Homo sapiens IGKV1D-39 (Immunoglobulin kappa variable 1D-39)

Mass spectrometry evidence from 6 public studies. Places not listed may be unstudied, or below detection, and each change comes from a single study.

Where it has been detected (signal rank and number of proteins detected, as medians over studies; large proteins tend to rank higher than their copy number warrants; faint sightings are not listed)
ovary; rank 750 of 2300 (1 study)
melanoma; rank 1500 of 7300 (1 study)
uterine fluid; rank 950 of 2400 (1 study)
pancreatic stroma; rank 1700 of 5300 (1 study)
appendix; rank 1400 of 2000 (1 study)
placenta; rank 1700 of 2500 (1 study)
exocrine pancreas parenchyma; rank 2700 of 5900 (1 study)

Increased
COVID-19 patients vs healthy controls, in high-abundance-protein-depleted serum from adult humans: 2.1× (n=7)
2 days after wounding vs 1 day after wounding, in full-thickness skin biopsies from leg wounds of healthy older adults: 1.4× (n=14)